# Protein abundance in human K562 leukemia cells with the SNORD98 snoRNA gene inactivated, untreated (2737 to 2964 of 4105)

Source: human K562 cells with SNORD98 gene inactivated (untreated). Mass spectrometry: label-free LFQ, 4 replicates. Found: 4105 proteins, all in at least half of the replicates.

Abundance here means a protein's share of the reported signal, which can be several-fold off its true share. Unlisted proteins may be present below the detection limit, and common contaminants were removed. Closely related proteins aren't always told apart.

| rank | gene name | amount (ppm) | seen in |
| --- | --- | --- | --- |
| 2737 | YTHDC2 | 36 | 4/4 |
| 2738 | ANKFY1 | 36 | 4/4 |
| 2739 | ARMC6 | 36 | 4/4 |
| 2740 | NDRG3 | 36 | 4/4 |
| 2741 | DIABLO | 36 | 4/4 |
| 2742 | ETFDH | 36 | 4/4 |
| 2743 | GBF1 | 36 | 4/4 |
| 2744 | RING1 | 36 | 4/4 |
| 2745 | POMP | 36 | 4/4 |
| 2746 | SCAF1 | 36 | 4/4 |
| 2747 | INTS11 | 36 | 4/4 |
| 2748 | MED14 | 36 | 4/4 |
| 2749 | METTL5 | 36 | 4/4 |
| 2750 | NDUFA13 | 36 | 4/4 |
| 2751 | RTN4IP1 | 36 | 4/4 |
| 2752 | ALG1 | 36 | 4/4 |
| 2753 | ANAPC1 | 36 | 4/4 |
| 2754 | OXSM | 36 | 4/4 |
| 2755 | C1orf52 | 36 | 4/4 |
| 2756 | RFC1 | 36 | 4/4 |
| 2757 | EZH2 | 36 | 4/4 |
| 2758 | ASCC2 | 36 | 4/4 |
| 2759 | NDUFAF2 | 36 | 4/4 |
| 2760 | ADISSP | 36 | 2/4 |
| 2761 | HEATR5B | 36 | 4/4 |
| 2762 | METTL2B | 36 | 4/4 |
| 2763 | TDP2 | 36 | 4/4 |
| 2764 | WASHC4 | 36 | 4/4 |
| 2765 | CDC40 | 36 | 4/4 |
| 2766 | GOLPH3 | 36 | 4/4 |
| 2767 | PRIM2 | 36 | 4/4 |
| 2768 | SRGAP2 | 36 | 4/4 |
| 2769 | MTO1 | 36 | 3/4 |
| 2770 | PAXBP1 | 36 | 4/4 |
| 2771 | PTK2 | 35 | 4/4 |
| 2772 | GYS1 | 35 | 4/4 |
| 2773 | EPHX1 | 35 | 4/4 |
| 2774 | KIF21A | 35 | 4/4 |
| 2775 | SPTLC2 | 35 | 4/4 |
| 2776 | NFIC | 35 | 4/4 |
| 2777 | CEP43 | 35 | 4/4 |
| 2778 | RBM7 | 35 | 4/4 |
| 2779 | UTP6 | 35 | 4/4 |
| 2780 | ENDOG | 35 | 4/4 |
| 2781 | GTF3C1 | 35 | 4/4 |
| 2782 | MORC3 | 35 | 4/4 |
| 2783 | NDUFB10 | 35 | 4/4 |
| 2784 | INTS3 | 35 | 4/4 |
| 2785 | MMTAG2 | 35 | 4/4 |
| 2786 | ARFIP1 | 35 | 4/4 |
| 2787 | CD81 | 35 | 2/4 |
| 2788 | ORC2 | 35 | 4/4 |
| 2789 | TNKS1BP1 | 35 | 4/4 |
| 2790 | ICAM1 | 35 | 4/4 |
| 2791 | NSUN6 | 35 | 4/4 |
| 2792 | DHX37 | 35 | 4/4 |
| 2793 | WAC | 35 | 4/4 |
| 2794 | NUDT9 | 35 | 4/4 |
| 2795 | INPPL1 | 35 | 4/4 |
| 2796 | WDR6 | 35 | 4/4 |
| 2797 | CCDC12 | 35 | 4/4 |
| 2798 | MCCC1 | 35 | 4/4 |
| 2799 | PTER | 35 | 4/4 |
| 2800 | WAPL | 35 | 4/4 |
| 2801 | POP1 | 35 | 4/4 |
| 2802 | NCBP3 | 35 | 4/4 |
| 2803 | HS2ST1 | 35 | 4/4 |
| 2804 | TSG101 | 35 | 4/4 |
| 2805 | PMM2 | 34 | 4/4 |
| 2806 | VPS52 | 34 | 4/4 |
| 2807 | POLR2C | 34 | 4/4 |
| 2808 | INTS7 | 34 | 4/4 |
| 2809 | GNPNAT1 | 34 | 4/4 |
| 2810 | MFN2 | 34 | 4/4 |
| 2811 | XAB2 | 34 | 4/4 |
| 2812 | PIN4 | 34 | 4/4 |
| 2813 | INTS13 | 34 | 4/4 |
| 2814 | GTF3C2 | 34 | 4/4 |
| 2815 | MKLN1 | 34 | 4/4 |
| 2816 | PPP1R18 | 34 | 4/4 |
| 2817 | BRD8 | 34 | 4/4 |
| 2818 | NAPA | 34 | 4/4 |
| 2819 | RFC3 | 34 | 4/4 |
| 2820 | EMC3 | 34 | 4/4 |
| 2821 | SUN2 | 34 | 4/4 |
| 2822 | PDIA5 | 34 | 4/4 |
| 2823 | MRPL41 | 34 | 4/4 |
| 2824 | PPP4R3A | 34 | 4/4 |
| 2825 | VPS18 | 34 | 4/4 |
| 2826 | MRPL22 | 34 | 4/4 |
| 2827 | TERF2IP | 34 | 4/4 |
| 2828 | POM121C/POM121 | 34 | 4/4 |
| 2829 | WASHC2C | 34 | 4/4 |
| 2830 | TOX4 | 34 | 4/4 |
| 2831 | RPL26L1 | 34 | 4/4 |
| 2832 | ARL6IP6 | 34 | 3/4 |
| 2833 | VAC14 | 34 | 4/4 |
| 2834 | HERC4 | 34 | 4/4 |
| 2835 | ORC3 | 34 | 4/4 |
| 2836 | ZMYM4 | 34 | 4/4 |
| 2837 | CTDSPL2 | 34 | 4/4 |
| 2838 | OARD1 | 34 | 4/4 |
| 2839 | ASPH | 34 | 4/4 |
| 2840 | GLG1 | 34 | 4/4 |
| 2841 | PNKP | 34 | 4/4 |
| 2842 | MT-ND5 | 34 | 4/4 |
| 2843 | PDXP | 34 | 4/4 |
| 2844 | CHAC2 | 34 | 4/4 |
| 2845 | VAMP8 | 33 | 3/4 |
| 2846 | PYGB | 33 | 4/4 |
| 2847 | DHX8 | 33 | 4/4 |
| 2848 | ELOA | 33 | 4/4 |
| 2849 | MRPL21 | 33 | 4/4 |
| 2850 | MAGEA9 | 33 | 4/4 |
| 2851 | MMAB | 33 | 4/4 |
| 2852 | MAGED2 | 33 | 4/4 |
| 2853 | PRPSAP1 | 33 | 4/4 |
| 2854 | ARL15 | 33 | 4/4 |
| 2855 | RIPK1 | 33 | 4/4 |
| 2856 | PRCP | 33 | 4/4 |
| 2857 | TRIP12 | 33 | 4/4 |
| 2858 | ERCC3 | 33 | 4/4 |
| 2859 | PLEKHF1 | 33 | 4/4 |
| 2860 | TCF12 | 33 | 4/4 |
| 2861 | CLASP1 | 33 | 4/4 |
| 2862 | SHC1 | 33 | 4/4 |
| 2863 | SPC25 | 33 | 4/4 |
| 2864 | SCYL2 | 33 | 4/4 |
| 2865 | CARS | 33 | 4/4 |
| 2866 | ARHGAP18 | 33 | 4/4 |
| 2867 | NDC80 | 33 | 4/4 |
| 2868 | RBM42 | 33 | 4/4 |
| 2869 | ANTXR2 | 33 | 4/4 |
| 2870 | ICAM2 | 33 | 4/4 |
| 2871 | RNASET2 | 33 | 4/4 |
| 2872 | TEX264 | 33 | 4/4 |
| 2873 | YLPM1 | 33 | 4/4 |
| 2874 | DBI | 33 | 4/4 |
| 2875 | TAB1 | 33 | 4/4 |
| 2876 | RNF20 | 33 | 4/4 |
| 2877 | PAK4 | 33 | 4/4 |
| 2878 | STX4 | 33 | 4/4 |
| 2879 | CUL4A | 33 | 4/4 |
| 2880 | REEP6 | 33 | 4/4 |
| 2881 | LEMD2 | 33 | 4/4 |
| 2882 | LSR | 33 | 4/4 |
| 2883 | EHBP1L1 | 33 | 4/4 |
| 2884 | RNF113A | 33 | 4/4 |
| 2885 | MCMBP | 33 | 4/4 |
| 2886 | ARAP1 | 33 | 4/4 |
| 2887 | ARHGAP6 | 33 | 4/4 |
| 2888 | MRM3 | 32 | 4/4 |
| 2889 | SLC19A1 | 32 | 4/4 |
| 2890 | TAOK3 | 32 | 4/4 |
| 2891 | POLR1A | 32 | 4/4 |
| 2892 | CBL | 32 | 4/4 |
| 2893 | PANK4 | 32 | 4/4 |
| 2894 | DCTN4 | 32 | 4/4 |
| 2895 | ANKZF1 | 32 | 4/4 |
| 2896 | STAU2 | 32 | 4/4 |
| 2897 | MRPS18A | 32 | 4/4 |
| 2898 | MGST1 | 32 | 3/4 |
| 2899 | FXN | 32 | 4/4 |
| 2900 | AVL9 | 32 | 4/4 |
| 2901 | CCDC124 | 32 | 3/4 |
| 2902 | TOLLIP | 32 | 4/4 |
| 2903 | EML3 | 32 | 4/4 |
| 2904 | CAMK2G/CAMK2B | 32 | 4/4 |
| 2905 | HMCES | 32 | 4/4 |
| 2906 | NELFA | 32 | 4/4 |
| 2907 | HDGFL3 | 32 | 4/4 |
| 2908 | GRB10 | 32 | 4/4 |
| 2909 | TBC1D23 | 32 | 4/4 |
| 2910 | MVB12A | 32 | 4/4 |
| 2911 | ADAM10 | 32 | 4/4 |
| 2912 | CDC123 | 32 | 4/4 |
| 2913 | HDAC7 | 32 | 4/4 |
| 2914 | SNX12 | 32 | 4/4 |
| 2915 | FKBP15 | 32 | 4/4 |
| 2916 | INTS9 | 32 | 4/4 |
| 2917 | SMAD3 | 32 | 4/4 |
| 2918 | NEK9 | 32 | 4/4 |
| 2919 | KRR1 | 32 | 3/4 |
| 2920 | ASCC1 | 32 | 4/4 |
| 2921 | HIP1R | 32 | 4/4 |
| 2922 | C11orf68 | 32 | 4/4 |
| 2923 | DNAJC21 | 32 | 4/4 |
| 2924 | DDX55 | 32 | 4/4 |
| 2925 | COX7A2 | 32 | 2/4 |
| 2926 | COX20 | 32 | 4/4 |
| 2927 | TUBB3 | 32 | 4/4 |
| 2928 | MECR | 32 | 4/4 |
| 2929 | ATL2 | 32 | 4/4 |
| 2930 | PRMT7 | 32 | 4/4 |
| 2931 | PTPRC | 32 | 4/4 |
| 2932 | RNF40 | 32 | 4/4 |
| 2933 | GTPBP10 | 32 | 4/4 |
| 2934 | JMJD1C | 31 | 2/4 |
| 2935 | DPP7 | 31 | 4/4 |
| 2936 | ACSF3 | 31 | 4/4 |
| 2937 | ACADS | 31 | 4/4 |
| 2938 | ELP6 | 31 | 3/4 |
| 2939 | PBRM1 | 31 | 4/4 |
| 2940 | IDH3G | 31 | 4/4 |
| 2941 | WDR62 | 31 | 4/4 |
| 2942 | NIT2 | 31 | 4/4 |
| 2943 | PREPL | 31 | 4/4 |
| 2944 | MLH1 | 31 | 4/4 |
| 2945 | SPOUT1 | 31 | 4/4 |
| 2946 | ODR4 | 31 | 4/4 |
| 2947 | SPTB | 31 | 4/4 |
| 2948 | MTPAP | 31 | 4/4 |
| 2949 | HDHD5 | 31 | 4/4 |
| 2950 | NT5C3A | 31 | 4/4 |
| 2951 | CNOT10 | 31 | 4/4 |
| 2952 | RUNX1 | 31 | 4/4 |
| 2953 | VRK2 | 31 | 4/4 |
| 2954 | PIP4K2C | 31 | 4/4 |
| 2955 | SMARCAL1 | 31 | 4/4 |
| 2956 | SLC25A15 | 31 | 4/4 |
| 2957 | LDAH | 31 | 4/4 |
| 2958 | RLIG1 | 31 | 2/4 |
| 2959 | ACAP2 | 31 | 4/4 |
| 2960 | LENG8 | 31 | 4/4 |
| 2961 | ARIH2 | 31 | 4/4 |
| 2962 | NDUFS5 | 31 | 4/4 |
| 2963 | CDKN2AIP | 31 | 4/4 |
| 2964 | AGAP3 | 31 | 4/4 |